== TRMT112 proximity proteome in human HEK293T cells: BioID compared with an eGFP-BirA* control (1 to 190 of 381) ==

TRMT112 acts as an allosteric activator for a family of methyltransferases that modify tRNAs, rRNAs and proteins involved in translation. HEK293T cells transiently expressing TRMT112 fused to the biotin ligase BirA* were given biotin, and biotinylated proteins were pulled down with streptavidin. Pull-downs from cells expressing an eGFP-BirA* fusion serve as a control for nonspecific labelling by a soluble fusion protein.

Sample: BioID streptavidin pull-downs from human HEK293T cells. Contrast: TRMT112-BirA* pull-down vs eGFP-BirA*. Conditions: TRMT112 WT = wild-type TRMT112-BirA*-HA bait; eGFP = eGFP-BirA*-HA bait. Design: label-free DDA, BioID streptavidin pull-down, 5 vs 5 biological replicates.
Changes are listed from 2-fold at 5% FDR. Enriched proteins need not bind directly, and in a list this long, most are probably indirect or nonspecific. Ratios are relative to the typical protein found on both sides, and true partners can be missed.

Of 1771 proteins tested, 381 were enriched.

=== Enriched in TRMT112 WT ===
* SKP1 (S-phase kinase-associated protein 1) [P63208]	17×, 5/5 agree
* KNTC1 (Kinetochore-associated protein 1) [P50748]	13×, 3/3 agree
* THUMPD3 (tRNA (guanine(6)-N(2))-methyltransferase THUMP3) [Q9BV44]	12×, 5/5 agree
* WIZ (Protein Wiz) [O95785]	11×, 5/5 agree
* ZBTB21 (Zinc finger and BTB domain-containing protein 21) [Q9ULJ3]	11×, 5/5 agree
* STRBP (Spermatid perinuclear RNA-binding protein) [Q96SI9]	10×, 5/5 agree
* FBRS (Probable fibrosin-1) [Q9HAH7]	10×, 5/5 agree
* ETFA (Electron transfer flavoprotein subunit alpha, mitochondrial) [P13804]	8.8×, 5/5 agree
* WDR33 (pre-mRNA 3' end processing protein WDR33) [Q9C0J8]	8.7×, 5/5 agree
* RPAP1 (RNA polymerase II-associated protein 1) [Q9BWH6]	8.6×, 5/5 agree
* NSD1 (Histone-lysine N-methyltransferase, H3 lysine-36 specific) [Q96L73]	8.5×, 5/5 agree
* CNOT1 (CCR4-NOT transcription complex subunit 1) [A5YKK6]	8.3×, 5/5 agree
* NCOA5 (Nuclear receptor coactivator 5) [Q9HCD5]	7.9×, 5/5 agree
* BRCA1 (Breast cancer type 1 susceptibility protein) [P38398]	7.7×, 5/5 agree
* ARID2 (AT-rich interactive domain-containing protein 2) [Q68CP9]	7.5×, 5/5 agree
* CEP350 (Centrosome-associated protein 350) [Q5VT06]	7.4×, 5/5 agree
* CENPC (Centromere protein C) [Q03188]	7.4×, 5/5 agree
* COBLL1 (Cordon-bleu protein-like 1) [Q53SF7]	7.2×, 5/5 agree
* USP13 (Ubiquitin carboxyl-terminal hydrolase 13) [Q92995]	7.1×, 5/5 agree
* ATP5F1B (ATP synthase F(1) complex subunit beta, mitochondrial) [P06576]	7.1×, 5/5 agree
* NFRKB (Nuclear factor related to kappa-B-binding protein) [Q6P4R8]	7.1×, 5/5 agree
* ZMYM2 (Zinc finger MYM-type protein 2) [Q9UBW7]	6.9×, 5/5 agree
* WRNIP1 (ATPase WRNIP1) [Q96S55]	6.8×, 5/5 agree
* MGA (MAX gene-associated protein) [Q8IWI9]	6.8×, 5/5 agree
* DDX41 (Probable ATP-dependent RNA helicase DDX41) [Q9UJV9]	6.8×, 5/5 agree
* DOCK7 (Dedicator of cytokinesis protein 7) [Q96N67]	6.7×, 5/5 agree
* NOLC1 (Nucleolar and coiled-body phosphoprotein 1) [Q14978]	6.7×, 5/5 agree
* EMSY (BRCA2-interacting transcriptional repressor EMSY) [Q7Z589]	6.5×, 5/5 agree
* ZNF318 (Zinc finger protein 318) [Q5VUA4]	6.5×, 5/5 agree
* PAXBP1 (PAX3- and PAX7-binding protein 1) [Q9Y5B6]	6.4×, 5/5 agree
* NIPBL (Nipped-B-like protein) [Q6KC79]	6.4×, 5/5 agree
* RNF169 (E3 ubiquitin-protein ligase RNF169) [Q8NCN4]	6.4×, 5/5 agree
* YTHDF2 (YTH domain-containing family protein 2) [Q9Y5A9]	6.2×, 5/5 agree
* NUCB2 (Nucleobindin-2) [P80303]	6×, 5/5 agree
* N4BP2 (NEDD4-binding protein 2) [Q86UW6]	5.9×, 5/5 agree
* UBN2 (Ubinuclein-2) [Q6ZU65]	5.8×, 5/5 agree
* UBTF (Nucleolar transcription factor 1) [P17480]	5.5×, 5/5 agree
* SPEN (Msx2-interacting protein) [Q96T58]	5.4×, 5/5 agree
* CIC (Protein capicua homolog) [Q96RK0]	5.2×, 5/5 agree
* MYBL2 (Myb-related protein B) [P10244]	5.2×, 5/5 agree
* RBM17 (Splicing factor 45) [Q96I25]	5.1×, 5/5 agree
* GPATCH8 (G patch domain-containing protein 8) [Q9UKJ3]	5.1×, 5/5 agree
* CDK13 (Cyclin-dependent kinase 13) [Q14004]	5.1×, 5/5 agree
* MKI67 (Proliferation marker protein Ki-67) [P46013]	5×, 5/5 agree
* KNOP1 (Lysine-rich nucleolar protein 1) [Q1ED39]	5×, 5/5 agree
* CSTF3 (Cleavage stimulation factor subunit 3) [Q12996]	5×, 5/5 agree
* PSMC2 (26S proteasome regulatory subunit 7) [P35998]	4.8×, 5/5 agree
* WNK1 (Serine/threonine-protein kinase WNK1) [Q9H4A3]	4.8×, 5/5 agree
* TCF20 (Transcription factor 20) [Q9UGU0]	4.8×, 5/5 agree
* BCL9 (B-cell CLL/lymphoma 9 protein) [O00512]	4.8×, 5/5 agree
* NCOR1 (Nuclear receptor corepressor 1) [O75376]	4.8×, 5/5 agree
* ARHGAP21 (Rho GTPase-activating protein 21) [Q5T5U3]	4.7×, 5/5 agree
* ARID1A (AT-rich interactive domain-containing protein 1A) [O14497]	4.7×, 5/5 agree
* DENND4C (DENN domain-containing protein 4C) [Q5VZ89]	4.7×, 5/5 agree
* QKI (KH domain-containing RNA-binding protein QKI) [Q96PU8]	4.6×, 5/5 agree
* TRMT11 (tRNA (guanine(10)-N(2))-methyltransferase TRMT11) [Q7Z4G4]	4.5×, 5/5 agree
* RPLP2 (Large ribosomal subunit protein P2) [P05387]	4.5×, 5/5 agree
* BUB1 (Mitotic checkpoint serine/threonine-protein kinase BUB1) [O43683]	4.5×, 5/5 agree
* SFSWAP (Splicing factor, suppressor of white-apricot homolog) [Q12872]	4.5×, 5/5 agree
* TNRC6A (Trinucleotide repeat-containing gene 6A protein) [Q8NDV7]	4.5×, 5/5 agree
* QSER1 (Glutamine and serine-rich protein 1) [Q2KHR3]	4.4×, 5/5 agree
* GSE1 (Genetic suppressor element 1) [Q14687]	4.4×, 5/5 agree
* KNL1 (Outer kinetochore KNL1 complex subunit KNL1) [Q8NG31]	4.4×, 5/5 agree
* CCDC22 (Coiled-coil domain-containing protein 22) [O60826]	4.4×, 5/5 agree
* BCOR (BCL-6 corepressor) [Q6W2J9]	4.4×, 5/5 agree
* DHX8 (ATP-dependent RNA helicase DHX8) [Q14562]	4.3×, 5/5 agree
* BIRC6 (Dual E2 ubiquitin-conjugating enzyme/E3 ubiquitin-protein ligase BIRC6) [Q9NR09]	4.3×, 5/5 agree
* ZCCHC8 (Zinc finger CCHC domain-containing protein 8) [Q6NZY4]	4.3×, 5/5 agree
* APC (Adenomatous polyposis coli protein) [P25054]	4.2×, 5/5 agree
* MPHOSPH10 (U3 small nucleolar ribonucleoprotein protein MPP10) [O00566]	4.2×, 4/4 agree
* CAMSAP1 (Calmodulin-regulated spectrin-associated protein 1) [Q5T5Y3]	4.2×, 5/5 agree
* TRIP12 (E3 ubiquitin-protein ligase TRIP12) [Q14669]	4.2×, 5/5 agree
* KRI1 (Protein KRI1 homolog) [Q8N9T8]	4.2×, 5/5 agree
* RREB1 (Ras-responsive element-binding protein 1) [Q92766]	4.1×, 5/5 agree
* HELLS (Lymphoid-specific helicase) [Q9NRZ9]	4.1×, 5/5 agree
* PCF11 (Pre-mRNA cleavage complex 2 protein Pcf11) [O94913]	4.1×, 5/5 agree
* PLEKHA5 (Pleckstrin homology domain-containing family A member 5) [Q9HAU0]	4.1×, 5/5 agree
* POLA1 (DNA polymerase alpha catalytic subunit) [P09884]	4.1×, 5/5 agree
* CACTIN (Splicing factor Cactin) [Q8WUQ7]	3.9×, 5/5 agree
* DDX20 (Probable ATP-dependent RNA helicase DDX20) [Q9UHI6]	3.8×, 5/5 agree
* CUL3 (Cullin-3) [Q13618]	3.8×, 5/5 agree
* UTP14A (U3 small nucleolar RNA-associated protein 14 homolog A) [Q9BVJ6]	3.8×, 5/5 agree
* TAF1/TAF1L (Transcription initiation factor TFIID subunit 1) [P21675]	3.8×, 5/5 agree
* SPDL1 (Protein Spindly) [Q96EA4]	3.8×, 5/5 agree
* CRTC3 (CREB-regulated transcription coactivator 3) [Q6UUV7]	3.8×, 5/5 agree
* NKRF (NF-kappa-B-repressing factor) [O15226]	3.8×, 5/5 agree
* GATAD2B (Transcriptional repressor p66-beta) [Q8WXI9]	3.8×, 5/5 agree
* KLC4 (Kinesin light chain 4) [Q9NSK0]	3.8×, 5/5 agree
* TRIM24 (Transcription intermediary factor 1-alpha) [O15164]	3.8×, 5/5 agree
* JMJD1C (Probable JmjC domain-containing histone demethylation protein 2C) [Q15652]	3.8×, 5/5 agree
* SCAF11 (Protein SCAF11) [Q99590]	3.7×, 5/5 agree
* PRP4K (Serine/threonine-protein kinase PRP4 homolog) [Q13523]	3.7×, 4/4 agree
* KIF1B (Kinesin-like protein KIF1B) [O60333]	3.7×, 5/5 agree
* ELOA (Elongin-A) [Q14241]	3.7×, 5/5 agree
* PPP1R12A (Protein phosphatase 1 regulatory subunit 12A) [O14974]	3.7×, 5/5 agree
* ERC1 (ELKS/Rab6-interacting/CAST family member 1) [Q8IUD2]	3.6×, 5/5 agree
* PLS1 (Plastin-1) [Q14651]	3.6×, 5/5 agree
* RAVER1 (Ribonucleoprotein PTB-binding 1) [Q8IY67]	3.6×, 5/5 agree
* PRPF40A (Pre-mRNA-processing factor 40 homolog A) [O75400]	3.6×, 5/5 agree
* RAVER2 (Ribonucleoprotein PTB-binding 2) [Q9HCJ3]	3.6×, 5/5 agree
* XRN2 (5'-3' exoribonuclease 2) [Q9H0D6]	3.6×, 5/5 agree
* PRRC2B (Protein PRRC2B) [Q5JSZ5]	3.6×, 5/5 agree
* MARK2 (Serine/threonine-protein kinase MARK2) [Q7KZI7]	3.6×, 5/5 agree
* SUGP2 (SURP and G-patch domain-containing protein 2) [Q8IX01]	3.5×, 5/5 agree
* PPP1R8 (Nuclear inhibitor of protein phosphatase 1) [Q12972]	3.5×, 5/5 agree
* KMT2A (Histone-lysine N-methyltransferase 2A) [Q03164]	3.5×, 5/5 agree
* CAMSAP3 (Calmodulin-regulated spectrin-associated protein 3) [Q9P1Y5]	3.5×, 5/5 agree
* CAMSAP2 (Calmodulin-regulated spectrin-associated protein 2) [Q08AD1]	3.5×, 5/5 agree
* UIMC1 (BRCA1-A complex subunit RAP80) [Q96RL1]	3.4×, 5/5 agree
* IFT74 (Intraflagellar transport protein 74 homolog) [Q96LB3]	3.4×, 5/5 agree
* PALD1 (Paladin) [Q9ULE6]	3.4×, 5/5 agree
* BAZ2A (Bromodomain adjacent to zinc finger domain protein 2A) [Q9UIF9]	3.4×, 5/5 agree
* GATAD2A (Transcriptional repressor p66-alpha) [Q86YP4]	3.4×, 5/5 agree
* NAV1 (Neuron navigator 1) [Q8NEY1]	3.4×, 5/5 agree
* ERBIN (Erbin) [Q96RT1]	3.4×, 5/5 agree
* GTSE1 (G2 and S phase-expressed protein 1) [Q9NYZ3]	3.4×, 5/5 agree
* CDC23 (Cell division cycle protein 23 homolog) [Q9UJX2]	3.3×, 5/5 agree
* GNL2 (Nucleolar GTP-binding protein 2) [Q13823]	3.3×, 5/5 agree
* RRP1B (Ribosomal RNA processing protein 1 homolog B) [Q14684]	3.3×, 5/5 agree
* CDK12 (Cyclin-dependent kinase 12) [Q9NYV4]	3.3×, 5/5 agree
* SALL2 (Sal-like protein 2) [Q9Y467]	3.3×, 5/5 agree
* HSPE1 (10 kDa heat shock protein, mitochondrial) [P61604]	3.3×, 5/5 agree
* CTIF (CBP80/20-dependent translation initiation factor) [O43310]	3.3×, 5/5 agree
* RSBN1 (Lysine-specific demethylase 9) [Q5VWQ0]	3.3×, 5/5 agree
* DRG1 (Developmentally-regulated GTP-binding protein 1) [Q9Y295]	3.3×, 5/5 agree
* MRTFA (Myocardin-related transcription factor A) [Q969V6]	3.3×, 5/5 agree
* IRF2BP2 (Interferon regulatory factor 2-binding protein 2) [Q7Z5L9]	3.2×, 5/5 agree
* DIDO1 (Death-inducer obliterator 1) [Q9BTC0]	3.2×, 5/5 agree
* ESF1 (ESF1 homolog) [Q9H501]	3.2×, 5/5 agree
* NUFIP2 (FMR1-interacting protein NUFIP2) [Q7Z417]	3.2×, 5/5 agree
* RALY (RNA-binding protein Raly) [Q9UKM9]	3.2×, 5/5 agree
* MTA1 (Metastasis-associated protein MTA1) [Q13330]	3.2×, 5/5 agree
* PRRC2A (Protein PRRC2A) [P48634]	3.1×, 5/5 agree
* PIK3C3 (Phosphatidylinositol 3-kinase catalytic subunit type 3) [Q8NEB9]	3.1×, 5/5 agree
* RPRD2 (Regulation of nuclear pre-mRNA domain-containing protein 2) [Q5VT52]	3.1×, 5/5 agree
* FKBP8 (Peptidyl-prolyl cis-trans isomerase FKBP8) [Q14318]	3.1×, 3/3 agree
* GPRASP2 (G-protein coupled receptor-associated sorting protein 2) [Q96D09]	3.1×, 5/5 agree
* NUP98 (Nuclear pore complex protein Nup98-Nup96) [P52948]	3.1×, 5/5 agree
* ECD (Protein ecdysoneless homolog) [O95905]	3×, 5/5 agree
* MCCC1 (Methylcrotonoyl-CoA carboxylase subunit alpha, mitochondrial) [Q96RQ3]	3×, 5/5 agree
* SYNJ2 (Synaptojanin-2) [O15056]	3×, 5/5 agree
* COIL (Coilin) [P38432]	3×, 5/5 agree

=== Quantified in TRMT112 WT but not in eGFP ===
* IARS2 (Isoleucine--tRNA ligase, mitochondrial) [Q9NSE4]	5/5 replicates
* THUMPD2 (U6 snRNA (guanine-N(2))-methyltransferase THUMPD2) [Q9BTF0]	5/5 replicates
* LETM1 (Mitochondrial proton/calcium exchanger protein) [O95202]	5/5 replicates
* SSBP1 (Single-stranded DNA-binding protein, mitochondrial) [Q04837]	5/5 replicates
* TGS1 (Trimethylguanosine synthase) [Q96RS0]	5/5 replicates
* MRPS31 (Small ribosomal subunit protein mS31) [Q92665]	5/5 replicates
* MIDEAS (Mitotic deacetylase-associated SANT domain protein) [Q6PJG2]	5/5 replicates
* TRMT10C (tRNA methyltransferase 10 homolog C) [Q7L0Y3]	5/5 replicates
* SNX7 (Sorting nexin-7) [Q9UNH6]	5/5 replicates
* BCORL1 (BCL-6 corepressor-like protein 1) [Q5H9F3]	5/5 replicates
* DHX37 (Probable ATP-dependent RNA helicase DHX37) [Q8IY37]	5/5 replicates
* METTL5 (rRNA N(6)-adenosine-methyltransferase METTL5) [Q9NRN9]	4/5 replicates
* GPATCH4 (G patch domain-containing protein 4) [Q5T3I0]	5/5 replicates
* SLC30A9 (Proton-coupled zinc antiporter SLC30A9, mitochondrial) [Q6PML9]	5/5 replicates
* IRF2BPL (Probable E3 ubiquitin-protein ligase IRF2BPL) [Q9H1B7]	5/5 replicates
* TRPS1 (Zinc finger transcription factor Trps1) [Q9UHF7]	5/5 replicates
* PYCR1 (Pyrroline-5-carboxylate reductase 1, mitochondrial) [P32322]	5/5 replicates
* CLPX (ATP-dependent clpX-like chaperone, mitochondrial) [O76031]	5/5 replicates
* MTNAP1 (Mitochondrial nucleoid-associated protein 1) [Q9BSJ5]	5/5 replicates
* CBX2 (Chromobox protein homolog 2) [Q14781]	5/5 replicates
* XPC (DNA repair protein complementing XP-C cells) [Q01831]	5/5 replicates
* PRKCSH (Glucosidase 2 subunit beta) [P14314]	5/5 replicates
* MBIP (MAP3K12-binding inhibitory protein 1) [Q9NS73]	4/5 replicates
* SASS6 (Spindle assembly abnormal protein 6 homolog) [Q6UVJ0]	4/5 replicates
* PSRC1 (Proline/serine-rich coiled-coil protein 1) [Q6PGN9]	5/5 replicates
* INCENP (Inner centromere protein) [Q9NQS7]	5/5 replicates
* HOMEZ (Homeobox and leucine zipper protein Homez) [Q8IX15]	4/5 replicates
* BRCA2 (Breast cancer type 2 susceptibility protein) [P51587]	5/5 replicates
* BUD13 (BUD13 homolog) [Q9BRD0]	4/5 replicates
* MED29 (Mediator of RNA polymerase II transcription subunit 29) [Q9NX70]	4/5 replicates
* SP2 (Transcription factor Sp2) [Q02086]	5/5 replicates
* TAF6L (TAF6-like RNA polymerase II p300/CBP-associated factor-associated factor 65 kDa subunit 6L) [Q9Y6J9]	4/5 replicates
* NFIA (Nuclear factor 1 A-type) [Q12857]	5/5 replicates
* NUCB1 (Nucleobindin-1) [Q02818]	4/5 replicates
* CASZ1 (Zinc finger protein castor homolog 1) [Q86V15]	4/5 replicates
* ERF (ETS domain-containing transcription factor ERF) [P50548]	4/5 replicates
* LZTS2 (Leucine zipper putative tumor suppressor 2) [Q9BRK4]	4/5 replicates
* NUP54 (Nucleoporin p54) [Q7Z3B4]	5/5 replicates
* CASKIN2 (Caskin-2) [Q8WXE0]	4/5 replicates
* SAMD1 (Sterile alpha motif domain-containing protein 1) [Q6SPF0]	5/5 replicates
* RBL1 (Retinoblastoma-like protein 1) [P28749]	4/5 replicates
* NF2 (Merlin) [P35240]	5/5 replicates
* MED8 (Mediator of RNA polymerase II transcription subunit 8) [Q96G25]	4/5 replicates
* KDM5C (Lysine-specific demethylase 5C) [P41229]	5/5 replicates
* PAXIP1 (PAX-interacting protein 1) [Q6ZW49]	4/5 replicates
* CTR9 (RNA polymerase-associated protein CTR9 homolog) [Q6PD62]	4/5 replicates
* FBXL18 (F-box/LRR-repeat protein 18) [Q96ME1]	4/5 replicates
* SRCAP (Helicase SRCAP) [Q6ZRS2]	4/5 replicates

THUMPD3, THUMPD2 and METTL5 are among the enriched proteins, and all three are methyltransferases that work with TRMT112. Many other hits are nuclear chromatin or RNA-processing factors, which a proximity label can tag without a stable interaction. The bait was overexpressed from a transfected plasmid, so the labelling reflects where the overexpressed fusion resides.